Title: Protein content of depleted serum from control mice gavaged with water (rows 1–391 of 782)

Blood serum was taken from mice that had been gavaged with plain water every two days for four weeks, as controls in a model of Helicobacter pylori-induced gastric premalignant lesions. The most abundant serum proteins were removed on an affinity depletion column before label-free LC-MS/MS, so the remaining proteins can be seen in more depth.

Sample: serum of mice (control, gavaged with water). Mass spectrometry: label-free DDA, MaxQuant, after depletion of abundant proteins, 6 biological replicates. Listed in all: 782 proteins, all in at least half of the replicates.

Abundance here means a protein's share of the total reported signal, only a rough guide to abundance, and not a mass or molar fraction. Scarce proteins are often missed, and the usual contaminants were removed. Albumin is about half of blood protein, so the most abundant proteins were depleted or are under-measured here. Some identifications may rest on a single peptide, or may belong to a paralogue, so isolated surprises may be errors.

* Apolipoprotein A-I (Apoa1) | 71000 ppm
* Apolipoprotein A-II (Apoa2) | 59000 ppm
* Serine protease inhibitor A3K (Serpina3k) | 41000 ppm
* Murinoglobulin-1 (Mug1) | 37000 ppm
* Alpha-1-antitrypsin 1-3 (Serpina1c) | 37000 ppm
* Pregnancy zone protein (Pzp) | 34000 ppm
* Transthyretin (Ttr) | 32000 ppm
* Hemopexin (Hpx) | 30000 ppm
* Carboxylesterase 1C (Ces1c) | 27000 ppm
* Complement C3 (C3) | 23000 ppm
* Alpha-1-antitrypsin 1-2 (Serpina1b) | 22000 ppm
* Apolipoprotein A-IV (Apoa4) | 20000 ppm
* Antithrombin-III (Serpinc1) | 17000 ppm
* Apolipoprotein C-III (Apoc3) | 14000 ppm
* Apolipoprotein E (Apoe) | 14000 ppm
* Kininogen-1 (Kng1) | 14000 ppm
* Vitamin D-binding protein (Gc) | 13000 ppm
* Alpha-2-HS-glycoprotein (Ahsg) | 13000 ppm
* Ceruloplasmin (Cp) | 12000 ppm
* Alpha-2-antiplasmin (Serpinf2) | 11000 ppm
* Apolipoprotein C-I (Apoc1) | 10000 ppm
* Complement factor H (Cfh) | 10000 ppm
* Complement factor B (Cfb) | 9900 ppm
* Beta-2-glycoprotein 1 (Apoh) | 9700 ppm
* Alpha-1-antitrypsin 1-4 (Serpina1d) | 8400 ppm
* Plasma protease C1 inhibitor (Serping1) | 7600 ppm
* Haptoglobin (Hp) | 7500 ppm
* Prothrombin (F2) | 6900 ppm
* Complement component C8 gamma chain (C8g) | 6900 ppm
* Ica | 6800 ppm
* Inter-alpha-trypsin inhibitor heavy chain H1 (Itih1) | 6200 ppm
* Plasminogen (Plg) | 6200 ppm
* Vitronectin (Vtn) | 6100 ppm
* Histidine-rich glycoprotein (Hrg) | 5500 ppm
* Inter alpha-trypsin inhibitor, heavy chain 4 (Itih4) | 5500 ppm
* Clusterin (Clu) | 5300 ppm
* Gelsolin (Gsn) | 5200 ppm
* Carboxypeptidase N subunit 2 (Cpn2) | 5100 ppm
* Fibronectin (Fn1) | 5000 ppm
* Inter-alpha-trypsin inhibitor heavy chain H2 (Itih2) | 4900 ppm
* Serum amyloid A-4 protein (Saa4) | 4400 ppm
* Leukemia inhibitory factor receptor (Lifr) | 4300 ppm
* Coagulation factor X (F10) | 4200 ppm
* H-2 class I histocompatibility antigen, Q10 alpha chain (H2-Q10) | 4100 ppm
* Corticosteroid-binding globulin (Serpina6) | 4100 ppm
* Serum paraoxonase/arylesterase 1 (Pon1) | 4100 ppm
* Complement factor D (Cfd) | 4000 ppm
* Alpha-1-acid glycoprotein 1 (Orm1) | 3900 ppm
* Sulfhydryl oxidase 1 (Qsox1) | 3900 ppm
* Heparin cofactor 2 (Serpind1) | 3500 ppm
* Fibrinogen alpha chain (Fga) | 3500 ppm
* Major urinary protein 2 (Mup2) | 3500 ppm
* Glutathione peroxidase 3 (Gpx3) | 3500 ppm
* Afamin (Afm) | 3300 ppm
* Complement C5 (C5) | 3300 ppm
* Epidermal growth factor receptor (Egfr) | 3200 ppm
* Plasma kallikrein (Klkb1) | 3100 ppm
* Complement component C8 beta chain (C8b) | 2800 ppm
* Complement C4-B (C4b) | 2800 ppm
* Apolipoprotein B-100 (Apob) | 2700 ppm
* Protein AMBP (Ambp) | 2700 ppm
* C4b-binding protein (C4bpa) | 2600 ppm
* Serine protease inhibitor A3N (Serpina3n) | 2600 ppm
* Complement component C9 (C9) | 2600 ppm
* Zinc-alpha-2-glycoprotein (Azgp1) | 2500 ppm
* Thrombospondin-1 (Thbs1) | 2500 ppm
* Odorant-binding protein 1a (Obp1a) | 2500 ppm
* Actin, cytoplasmic 1 (Actb) | 2500 ppm
* Apolipoprotein C-IV (Apoc4) | 2500 ppm
* Interleukin-1 receptor accessory protein (Il1rap) | 2300 ppm
* Protein Z-dependent protease inhibitor (Serpina10) | 2300 ppm
* Hydrocephalus-inducing protein (Hydin) | 2200 ppm
* Platelet factor 4 (Pf4) | 2200 ppm
* Beta-2-microglobulin (B2m) | 2100 ppm
* Actin, alpha skeletal muscle (Acta1) | 2100 ppm
* Proteasome subunit beta type-2 (Psmb2) | 2100 ppm
* Lumican (Lum) | 2100 ppm
* Fetuin-B (Fetub) | 2000 ppm
* Complement component C8 alpha chain (C8a) | 1900 ppm
* Coagulation factor XII (F12) | 1900 ppm
* Retinol-binding protein 4 (Rbp4) | 1800 ppm
* Carboxypeptidase N catalytic chain (Cpn1) | 1800 ppm
* Apolipoprotein M (Apom) | 1700 ppm
* Mannose-binding protein A (Mbl1) | 1700 ppm
* Kalirin (Kalrn) | 1600 ppm
* Phosphatidylcholine-sterol acyltransferase (Lcat) | 1600 ppm
* Insulin-like growth factor-binding protein complex acid labile subunit (Igfals) | 1500 ppm
* Pigment epithelium-derived factor (Serpinf1) | 1500 ppm
* Complement factor I (Cfi) | 1500 ppm
* Serum amyloid P-component (Apcs) | 1500 ppm
* Ribose-5-phosphate isomerase (Rpia) | 1400 ppm
* Hepatocyte growth factor activator serine protease (Hgfac) | 1400 ppm
* Inter-alpha-trypsin inhibitor heavy chain H3 (Itih3) | 1400 ppm
* Major urinary protein 18 (Mup18) | 1300 ppm
* Major urinary protein 3 (Mup3) | 1300 ppm
* Coronin-1B (Coro1b) | 1300 ppm
* Nucleoside diphosphate kinase A (Nme1) | 1300 ppm
* Elongation factor 1-alpha 1 (Eef1a1) | 1300 ppm
* Secretoglobin family 2B member 20 (Scgb2b20) | 1200 ppm
* N-acetylmuramoyl-L-alanine amidase (Pglyrp2) | 1200 ppm
* Ciliary rootlet coiled-coil protein 2 (Crocc2) | 1200 ppm
* Phosphatidylinositol-glycan-specific phospholipase D (Gpld1) | 1200 ppm
* Inorganic pyrophosphatase (Ppa1) | 1200 ppm
* Trem-like transcript 1 protein (Treml1) | 1000 ppm
* Adiponectin (Adipoq) | 970 ppm
* Angiotensinogen (Agt) | 920 ppm
* Platelet glycoprotein V (Gp5) | 910 ppm
* Apolipoprotein D (Apod) | 850 ppm
* Pyruvate kinase PKM (Pkm) | 830 ppm
* Apoptosis-associated speck-like protein containing a CARD (Pycard) | 810 ppm
* Periostin (Postn) | 800 ppm
* H-2 class I histocompatibility antigen, Q8 alpha chain (H2-Q8) | 800 ppm
* Osteoclast-stimulating factor 1 (Ostf1) | 800 ppm
* Eukaryotic initiation factor 4A-I (Eif4a1) | 800 ppm
* Fermitin family homolog 3 (Fermt3) | 790 ppm
* Regulator of G-protein signaling 10 (Rgs10) | 790 ppm
* Ubiquitin carboxyl-terminal hydrolase 14 (Usp14) | 790 ppm
* ATP-citrate synthase (Acly) | 790 ppm
* Ras-related protein Rab-2A (Rab2a) | 790 ppm
* Tyrosine-protein kinase Lyn (Lyn) | 790 ppm
* Fibrinogen gamma chain (Fgg) | 780 ppm
* Collagen alpha-1(I) chain (Col1a1) | 770 ppm
* Complement C2 (C2) | 740 ppm
* Regenerating islet-derived protein 3-gamma (Reg3g) | 740 ppm
* Staphylococcal nuclease domain-containing protein 1 (Snd1) | 700 ppm
* Vinculin (Vcl) | 690 ppm
* Mannose-binding protein C (Mbl2) | 680 ppm
* Coagulation factor XIII B chain (F13b) | 660 ppm
* Lysosome-associated membrane glycoprotein 1 (Lamp1) | 660 ppm
* Properdin (Cfp) | 660 ppm
* Peptidase inhibitor 16 (Pi16) | 650 ppm
* Costars family protein ABRACL (Abracl) | 640 ppm
* Selenoprotein P (Selenop) | 630 ppm
* Vitamin K-dependent protein C (Proc) | 600 ppm
* Talin-1 (Tln1) | 600 ppm
* Filamin-A (Flna) | 590 ppm
* Superoxide dismutase [Cu-Zn] (Sod1) | 580 ppm
* Transcobalamin-2 (Tcn2) | 570 ppm
* Prosaposin (Psap) | 560 ppm
* von Willebrand factor (Vwf) | 540 ppm
* Secretoglobin family 2B member 2 (Scgb2b2) | 530 ppm
* Platelet-activating factor acetylhydrolase (Pla2g7) | 520 ppm
* Serine protease inhibitor A3M (Serpina3m) | 520 ppm
* Fructose-bisphosphate aldolase A (Aldoa) | 510 ppm
* Tripeptidyl-peptidase 1 (Tpp1) | 500 ppm
* SEC14-like protein 2 (Sec14l2) | 490 ppm
* Eukaryotic translation initiation factor 5B (Eif5b) | 480 ppm
* Mannan-binding lectin serine protease 2 (Masp2) | 480 ppm
* Platelet glycoprotein Ib alpha chain (Gp1ba) | 480 ppm
* Mannan-binding lectin serine protease 1 (Masp1) | 480 ppm
* Serine protease inhibitor A3A (Serpina3a) | 470 ppm
* Coagulation factor V (F5) | 460 ppm
* Immunoglobulin kappa chain variable 9-120 (Igkv9-120) | 460 ppm
* Lithostathine-1 (Reg1) | 460 ppm
* Tubulin alpha-4A chain (Tuba4a) | 440 ppm
* Serglycin (Srgn) | 430 ppm
* Lysosomal alpha-mannosidase (Man2b1) | 430 ppm
* Tissue factor pathway inhibitor (Tfpi) | 430 ppm
* T-complex protein 1 subunit epsilon (Cct5) | 430 ppm
* Semaphorin-3F (Sema3f) | 430 ppm
* Carbonic anhydrase 2 (Ca2) | 420 ppm
* Myosin light chain kinase, smooth muscle (Mylk) | 420 ppm
* Proteasome subunit beta type-6 (Psmb6) | 420 ppm
* Complement C1s-1 subcomponent (C1s1) | 420 ppm
* Plexin-B2 (Plxnb2) | 420 ppm
* Metalloproteinase inhibitor 2 (Timp2) | 410 ppm
* Titin (Ttn) | 410 ppm
* Tropomodulin-3 (Tmod3) | 410 ppm
* Insulin-like growth factor-binding protein 7 (Igfbp7) | 410 ppm
* Myosin regulatory light chain 12B (Myl12b) | 410 ppm
* Glutathione S-transferase P 1 (Gstp1) | 400 ppm
* Hematopoietic progenitor cell antigen CD34 (Cd34) | 400 ppm
* Activator of 90 kDa heat shock protein ATPase homolog 1 (Ahsa1) | 400 ppm
* Tyrosine-protein kinase BTK (Btk) | 400 ppm
* Proliferation-associated protein 2G4 (Pa2g4) | 400 ppm
* Four and a half LIM domains protein 1 (Fhl1) | 400 ppm
* Malate dehydrogenase, mitochondrial (Mdh2) | 400 ppm
* Cytosolic 5'-nucleotidase 3A (Nt5c3a) | 400 ppm
* ATP synthase F(1) complex catalytic subunit beta, mitochondrial (Atp5f1b) | 400 ppm
* Septin-9 (Septin9) | 400 ppm
* Calpain-1 catalytic subunit (Capn1) | 390 ppm
* 4-trimethylaminobutyraldehyde dehydrogenase (Aldh9a1) | 390 ppm
* Alpha-mannosidase 2x (Man2a2) | 390 ppm
* Dihydrolipoyl dehydrogenase, mitochondrial (Dld) | 390 ppm
* Calpain-2 catalytic subunit (Capn2) | 390 ppm
* Ficolin-1 (Fcn1) | 390 ppm
* CD177 antigen (Cd177) | 390 ppm
* Immunoglobulin kappa chain variable 6-17 (Igkv6-17) | 390 ppm
* Septin-7 (Septin7) | 390 ppm
* Src kinase-associated phosphoprotein 2 (Skap2) | 390 ppm
* Neural cell adhesion molecule L1-like protein (Chl1) | 390 ppm
* Stress-induced-phosphoprotein 1 (Stip1) | 390 ppm
* Complement C1r-A subcomponent (C1ra) | 390 ppm
* Tubulin alpha-8 chain (Tuba8) | 390 ppm
* Gamma-adducin (Add3) | 390 ppm
* Alpha-1-acid glycoprotein 2 (Orm2) | 390 ppm
* Phospholipid transfer protein (Pltp) | 380 ppm
* Regenerating islet-derived protein 3-beta (Reg3b) | 380 ppm
* Alpha-amylase 1 (Amy1) | 380 ppm
* Vitamin K-dependent protein Z (Proz) | 380 ppm
* Pyrethroid hydrolase Ces2e (Ces2e) | 370 ppm
* Extracellular superoxide dismutase [Cu-Zn] (Sod3) | 370 ppm
* FYN-binding protein 1 (Fyb1) | 360 ppm
* C-reactive protein (Crp) | 360 ppm
* BTB/POZ domain-containing protein KCTD12 (Kctd12) | 350 ppm
* Bridging integrator 2 (Bin2) | 350 ppm
* Major urinary protein 17 (Mup17) | 340 ppm
* Major urinary protein 4 (Mup4) | 340 ppm
* L-lactate dehydrogenase A chain (Ldha) | 340 ppm
* Peptidoglycan recognition protein 1 (Pglyrp1) | 330 ppm
* Flavin reductase (NADPH) (Blvrb) | 330 ppm
* Amyloid-beta precursor protein (App) | 320 ppm
* Adenylyl cyclase-associated protein 1 (Cap1) | 320 ppm
* 14-3-3 protein zeta/delta (Ywhaz) | 320 ppm
* Peptidyl-prolyl cis-trans isomerase A (Ppia) | 310 ppm
* Vascular endothelial growth factor receptor 3 (Flt4) | 310 ppm
* Hepatocyte growth factor-like protein (Mst1) | 310 ppm
* Vascular non-inflammatory molecule 3 (Vnn3) | 310 ppm
* Peroxiredoxin-2 (Prdx2) | 310 ppm
* Carboxypeptidase Q (Cpq) | 310 ppm
* Tropomyosin alpha-4 chain (Tpm4) | 300 ppm
* Glyceraldehyde-3-phosphate dehydrogenase (Gapdh) | 300 ppm
* Fibrinogen beta chain (Fgb) | 300 ppm
* Myosin-9 (Myh9) | 300 ppm
* Murinoglobulin-2 (Mug2) | 290 ppm
* Ras GTPase-activating protein 3 (Rasa3) | 280 ppm
* Angiotensin-converting enzyme (Ace) | 280 ppm
* Collagen alpha-2(I) chain (Col1a2) | 280 ppm
* Carboxypeptidase B2 (Cpb2) | 280 ppm
* Immunoglobulin heavy constant mu (Ighm) | 280 ppm
* Ras-related protein Rap-1b (Rap1b) | 270 ppm
* Tropomyosin alpha-3 chain (Tpm3) | 270 ppm
* Thrombospondin-4 (Thbs4) | 270 ppm
* Alpha-actinin-1 (Actn1) | 260 ppm
* Odorant-binding protein 1b (Obp1b) | 260 ppm
* Glutathione peroxidase 1 (Gpx1) | 260 ppm
* Tetranectin (Clec3b) | 260 ppm
* Cholinesterase (Bche) | 260 ppm
* Heat shock cognate 71 kDa protein (Hspa8) | 260 ppm
* Secreted phosphoprotein 24 (Spp2) | 250 ppm
* Proteasome subunit alpha type-1 (Psma1) | 250 ppm
* Liver carboxylesterase 1 (Ces1) | 240 ppm
* Solute carrier family 2, facilitated glucose transporter member 3 (Slc2a3) | 240 ppm
* Collagen alpha-1(III) chain (Col3a1) | 230 ppm
* Cathepsin B (Ctsb) | 230 ppm
* Factor VII-activating protease (Habp2) | 230 ppm
* Coronin-1A (Coro1a) | 230 ppm
* Rho GDP-dissociation inhibitor 2 (Arhgdib) | 230 ppm
* Lipopolysaccharide-binding protein (Lbp) | 220 ppm
* Alpha-enolase (Eno1) | 220 ppm
* Tubulin beta-1 chain (Tubb1) | 220 ppm
* Cystatin-C (Cst3) | 210 ppm
* Ig lambda-2 chain C region (Iglc2) | 210 ppm
* Mannosyl-oligosaccharide 1,2-alpha-mannosidase IA (Man1a1) | 200 ppm
* Noelin (Olfm1) | 200 ppm
* Copper transport protein ATOX1 (Atox1) | 200 ppm
* Macrophage colony-stimulating factor 1 receptor (Csf1r) | 200 ppm
* Thyroxine-binding globulin (Serpina7) | 200 ppm
* Proteasome subunit alpha type-5 (Psma5) | 200 ppm
* Insulin-like growth factor-binding protein 3 (Igfbp3) | 190 ppm
* Phosphoglycerate kinase 1 (Pgk1) | 190 ppm
* Cathepsin E (Ctse) | 180 ppm
* Rab1A | 180 ppm
* Proteasome subunit alpha type-4 (Psma4) | 180 ppm
* Proteasome subunit beta type-4 (Psmb4) | 180 ppm
* Biotinidase (Btd) | 180 ppm
* Extracellular matrix protein 1 (Ecm1) | 180 ppm
* Coagulation factor IX (F9) | 180 ppm
* WD repeat-containing protein 1 (Wdr1) | 170 ppm
* Triosephosphate isomerase (Tpi1) | 170 ppm
* Coagulation factor VII (F7) | 170 ppm
* EGF-containing fibulin-like extracellular matrix protein 1 (Efemp1) | 170 ppm
* Protein disulfide-isomerase A3 (Pdia3) | 170 ppm
* Calponin-2 (Cnn2) | 160 ppm
* Caveolae-associated protein 2 (Cavin2) | 160 ppm
* Transgelin-2 (Tagln2) | 160 ppm
* Thioredoxin (Txn) | 160 ppm
* Serine protease inhibitor A3C (Serpina3c) | 160 ppm
* Hepatic triacylglycerol lipase (Lipc) | 160 ppm
* Endoplasmic reticulum chaperone BiP (Hspa5) | 160 ppm
* Neural cell adhesion molecule 1 (Ncam1) | 160 ppm
* Vasodilator-stimulated phosphoprotein (Vasp) | 160 ppm
* Polyunsaturated fatty acid lipoxygenase ALOX12 (Alox12) | 150 ppm
* Bleomycin hydrolase (Blmh) | 150 ppm
* SPARC-like protein 1 (Sparcl1) | 150 ppm
* UDP-glucose:glycoprotein glucosyltransferase 1 (Uggt1) | 150 ppm
* Myosin light polypeptide 6 (Myl6) | 150 ppm
* Proteasome subunit alpha type-6 (Psma6) | 150 ppm
* Insulin-like growth factor-binding protein 4 (Igfbp4) | 150 ppm
* Heat shock 70 kDa protein 4 (Hspa4) | 150 ppm
* Translationally-controlled tumor protein (Tpt1) | 150 ppm
* Napsin-A (Napsa) | 150 ppm
* Cytosol aminopeptidase (Lap3) | 140 ppm
* Histidine ammonia-lyase (Hal) | 140 ppm
* Vascular cell adhesion protein 1 (Vcam1) | 140 ppm
* Creatine kinase M-type (Ckm) | 140 ppm
* Rho GDP-dissociation inhibitor 1 (Arhgdia) | 140 ppm
* Autotaxin (Enpp2) | 130 ppm
* Lysyl oxidase homolog 1 (Loxl1) | 130 ppm
* Parvalbumin alpha (Pvalb) | 130 ppm
* Endoplasmin (Hsp90b1) | 130 ppm
* Proteasome subunit alpha type-3 (Psma3) | 130 ppm
* Rab GDP dissociation inhibitor beta (Gdi2) | 130 ppm
* Thrombospondin-2 (Thbs2) | 130 ppm
* Actin-related protein 2/3 complex subunit 2 (Arpc2) | 130 ppm
* Ras-related C3 botulinum toxin substrate 1 (Rac1) | 130 ppm
* Scaffold protein ILK (Ilk) | 120 ppm
* Cofilin-1 (Cfl1) | 120 ppm
* Odorant-binding protein 2a (Obp2a) | 120 ppm
* Ras suppressor protein 1 (Rsu1) | 120 ppm
* Proteasome subunit alpha type-2 (Psma2) | 120 ppm
* Uteroglobin (Scgb1a1) | 120 ppm
* Proteasome subunit beta type-1 (Psmb1) | 120 ppm
* Receptor-type tyrosine-protein phosphatase gamma (Ptprg) | 110 ppm
* Tubulin beta-4B chain (Tubb4b) | 110 ppm
* Transketolase (Tkt) | 110 ppm
* Vitamin K-dependent protein S (Pros1) | 110 ppm
* BPI fold-containing family A member 2 (Bpifa2) | 110 ppm
* Coactosin-like protein (Cotl1) | 110 ppm
* Bisphosphoglycerate mutase (Bpgm) | 110 ppm
* Fructose-bisphosphate aldolase B (Aldob) | 110 ppm
* Proteasome subunit beta type-3 (Psmb3) | 110 ppm
* Fibulin-1 (Fbln1) | 110 ppm
* Calreticulin (Calr) | 110 ppm
* Serum amyloid A-1 protein (Saa1) | 110 ppm
* Prenylcysteine oxidase 1 (Pcyox1) | 110 ppm
* Prolyl endopeptidase FAP (Fap) | 110 ppm
* C-type lectin domain family 11 member A (Clec11a) | 110 ppm
* Lysosomal protective protein (Ctsa) | 110 ppm
* SH3 domain-binding glutamic acid-rich-like protein 3 (Sh3bgrl3) | 110 ppm
* Aminopeptidase N (Anpep) | 110 ppm
* Apolipoprotein F (Apof) | 100 ppm
* Phosphoglycerate mutase 1 (Pgam1) | 100 ppm
* Fatty acid-binding protein, adipocyte (Fabp4) | 100 ppm
* Glutathione reductase, mitochondrial (Gsr) | 100 ppm
* Peroxiredoxin-1 (Prdx1) | 100 ppm
* Serpin A11 (Serpina11) | 100 ppm
* Protein CTLA-2-alpha (Ctla2a) | 100 ppm
* Creatine kinase B-type (Ckb) | 98 ppm
* Syntaxin-12 (Stx12) | 97 ppm
* Phosphatidylethanolamine-binding protein 1 (Pebp1) | 97 ppm
* Proteasome subunit beta type-5 (Psmb5) | 97 ppm
* Actin-related protein 2/3 complex subunit 3 (Arpc3) | 97 ppm
* Dipeptidase 2 (Dpep2) | 94 ppm
* Prolow-density lipoprotein receptor-related protein 1 (Lrp1) | 94 ppm
* Intercellular adhesion molecule 1 (Icam1) | 93 ppm
* Glycosylation-dependent cell adhesion molecule 1 (Glycam1) | 93 ppm
* Kallikrein 1-related peptidase b16 (Klk1b16) | 93 ppm
* Proteasome subunit alpha type-7 (Psma7) | 91 ppm
* Progranulin (Grn) | 91 ppm
* Coagulation factor XIII A chain (F13a1) | 91 ppm
* Anthrax toxin receptor 2 (Antxr2) | 91 ppm
* Extracellular serine/threonine protein kinase FAM20C (Fam20c) | 90 ppm
* Plastin-1 (Pls1) | 90 ppm
* Ubiquitin-like modifier-activating enzyme 1 (Uba1) | 90 ppm
* Cadherin-5 (Cdh5) | 90 ppm
* Di-N-acetylchitobiase (Ctbs) | 88 ppm
* Cysteine and glycine-rich protein 1 (Csrp1) | 87 ppm
* Programmed cell death 6-interacting protein (Pdcd6ip) | 87 ppm
* Heat shock protein HSP 90-beta (Hsp90ab1) | 87 ppm
* Ras-related protein Rab-11B (Rab11b) | 86 ppm
* Glutathione S-transferase omega-1 (Gsto1) | 85 ppm
* Albumin (Alb) | 84 ppm
* Tenascin (Tnc) | 84 ppm
* Beta-1,4 N-acetylgalactosaminyltransferase 1 (B4galnt1) | 84 ppm
* Sorbitol dehydrogenase (Sord) | 83 ppm
* Glia-derived nexin (Serpine2) | 82 ppm
* Tubulin alpha-1B chain (Tuba1b) | 82 ppm
* Chymotrypsin-like elastase family member 1 (Cela1) | 82 ppm
* Beta-enolase (Eno3) | 81 ppm
* Myosin light chain 1/3, skeletal muscle isoform (Myl1) | 81 ppm
* Cathepsin S (Ctss) | 80 ppm
* Major urinary protein 20 (Mup20) | 79 ppm
* Nucleotide exchange factor SIL1 (Sil1) | 78 ppm
* Galectin-related protein (Lgalsl) | 77 ppm
* Carbonic anhydrase 1 (Ca1) | 77 ppm
* Calmodulin-3 (Calm3) | 77 ppm
* Peroxiredoxin-6 (Prdx6) | 76 ppm
* N-acetylglucosamine-1-phosphotransferase subunit gamma (Gnptg) | 76 ppm
* Plexin domain-containing protein 2 (Plxdc2) | 74 ppm
* Cathepsin Z (Ctsz) | 74 ppm
* Beta-parvin (Parvb) | 74 ppm
* Kallikrein 1-related peptidase-like b4 (Klk1b4) | 74 ppm
* Polyubiquitin-C (Ubc) | 74 ppm
* PDZ and LIM domain protein 1 (Pdlim1) | 73 ppm
* Actin-related protein 3 (Actr3) | 73 ppm
* Pleckstrin (Plek) | 73 ppm
* S-formylglutathione hydrolase (Esd) | 71 ppm
* Glycerol-3-phosphate dehydrogenase [NAD(+)], cytoplasmic (Gpd1) | 71 ppm
* Alpha-actinin-4 (Actn4) | 71 ppm
* 72 kDa type IV collagenase (Mmp2) | 70 ppm

Apolipoproteins A-I and A-II, several serpins (alpha-1-antitrypsin isoforms, Serpina3k, antithrombin), murinoglobulin, transthyretin and hemopexin lead the list, as expected for liver-derived plasma proteins once the most abundant proteins have been depleted.